Pseudomonas putida livF-I (High-affinity branched-chain amino acid transport ATP-binding protein)

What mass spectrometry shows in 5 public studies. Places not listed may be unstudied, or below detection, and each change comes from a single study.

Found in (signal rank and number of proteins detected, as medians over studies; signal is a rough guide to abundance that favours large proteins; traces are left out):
  cultured cells; #1000 of 2600 (5 studies, 820 to 1600)

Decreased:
  CRISPRi PP_0751+PP_4192 vs control strain, in Pseudomonas putida KT2440 CRISPRi strains engineered for isoprenol production: 1.8-fold (n=3)
  CRISPRi PP_0814+PP_0815+PP_1506 vs control strain, in Pseudomonas putida KT2440 CRISPRi strains engineered for isoprenol production: 1.6-fold (n=3)